Caenorhabditis elegans ppk-1 PIPK domain-containing protein

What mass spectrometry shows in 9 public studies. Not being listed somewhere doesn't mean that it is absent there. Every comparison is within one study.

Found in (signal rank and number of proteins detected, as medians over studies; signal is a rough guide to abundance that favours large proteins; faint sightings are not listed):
whole organism; no. 2300 of 5200 (2 studies)
whole animal; no. 2900 of 5000 (3 studies, 2800 to 3200)
young adult; no. 3100 of 5200 (2 studies, 2900 to 3400)

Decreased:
soluble fraction of lysate from non-synchronized hsp-17 deletion Caenorhabditis elegans heated at 37 °C; added Sip1 vs no added chaperone: 2.5x (n=4)

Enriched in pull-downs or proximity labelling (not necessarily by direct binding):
streptavidin pull-downs of biotinylated proteins from whole Caenorhabditis elegans animals; DAF-16::TurboID pull-down vs control line pull-down, wild-type background: quantified only in DAF-16 wild type (n=3)
streptavidin pull-downs from Caenorhabditis elegans worms; UFD-3 TurboID pull-down vs no TurboID control: quantified only in UFD-3 TurboID (n=3)